Nuclear transport factor 2 (nutf2l), Danio rerio [Q6DC81]

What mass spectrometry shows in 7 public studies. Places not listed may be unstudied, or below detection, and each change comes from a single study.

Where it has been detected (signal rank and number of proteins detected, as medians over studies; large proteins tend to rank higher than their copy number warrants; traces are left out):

- endothelial cells; no. 320 of 2000 (1 study)
- sperm; no. 890 of 4700 (1 study)
- testis; no. 650 of 1100 (1 study)
- larval trunk; no. 1600 of 5700 (1 study)
- embryo; no. 1900 of 3800 (1 study)
- atrium; no. 3000 of 5300 (1 study)
- PAC2 cells; no. 3400 of 6400 (1 study)
- ventricle; no. 3400 of 5000 (1 study)

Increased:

- day 14 (stationary phase) vs day 8 (exponential phase) — zebrafish PAC2 embryonic cell line cultured cells — 1.5× (n=4)